At2g33630, 3-beta hydroxysteroid dehydrogenase/isomerase domain-containing protein, Arabidopsis thaliana

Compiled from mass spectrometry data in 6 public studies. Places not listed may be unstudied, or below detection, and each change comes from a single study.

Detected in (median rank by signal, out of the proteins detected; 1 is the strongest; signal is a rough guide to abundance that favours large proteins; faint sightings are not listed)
• root — no. 2600 of 7100 (4 studies, 1700 to 3100)
• whole plant — no. 4800 of 8400 (2 studies, 3500 to 6000)

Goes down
• nitrogen starvation vs control with nitrogen, in atg7 knockout, in Arabidopsis thaliana plants: 2.1-fold (n=4)